Title: TCERG1 (Transcription elongation regulator 1) in Equus caballus

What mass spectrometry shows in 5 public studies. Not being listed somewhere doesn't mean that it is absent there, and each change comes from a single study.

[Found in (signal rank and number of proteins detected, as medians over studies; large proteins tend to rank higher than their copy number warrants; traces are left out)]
* endometrium  #1100 of 2000 (1 study)
* myofibroblasts  #1400 of 3200 (1 study)
* articular cartilage  #1700 of 3000 (1 study)
* superficial digital flexor tendon  #2600 of 4600 (1 study)
* left ventricle  #3000 of 4500 (1 study)
* right atrium  #3200 of 4800 (1 study)
* right ventricle  #3200 of 4600 (1 study)